## GALK1, Galactokinase in Canis lupus

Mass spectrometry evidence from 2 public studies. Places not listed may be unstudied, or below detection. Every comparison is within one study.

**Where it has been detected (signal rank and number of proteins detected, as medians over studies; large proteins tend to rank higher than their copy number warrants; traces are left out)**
mammary tumor [no. 680 of 2000 (1 study)]

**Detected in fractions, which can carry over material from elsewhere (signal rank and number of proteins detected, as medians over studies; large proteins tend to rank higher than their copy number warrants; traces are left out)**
cecum, mucus [no. 130 of 2700 (1 study)]
ileum, mucus [no. 310 of 3100 (1 study)]
duodenum, mucus [no. 480 of 3300 (1 study)]
proximal colon, mucus [no. 550 of 3200 (1 study)]
jejunum, mucus [no. 640 of 3500 (1 study)]
distal colon, mucus [no. 670 of 3600 (1 study)]